Cupriavidus metallidurans rplT Large ribosomal subunit protein bL20

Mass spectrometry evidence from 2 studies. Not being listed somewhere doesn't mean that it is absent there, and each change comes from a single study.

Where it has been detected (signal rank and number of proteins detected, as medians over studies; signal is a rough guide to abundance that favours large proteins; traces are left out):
- cultured cells [no. 780 of 1900 (2 studies, 730 to 830)]

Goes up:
- copper (5 days) vs untreated — Cupriavidus metallidurans CH34 cells in mineral water — 2.4x (n=3)
- copper ions (3 days) vs untreated — Cupriavidus metallidurans CH34 cells in mineral water — 2.6x (n=3)
- copper ions (4 days) vs untreated — Cupriavidus metallidurans CH34 cells in mineral water — 3.4x (n=3)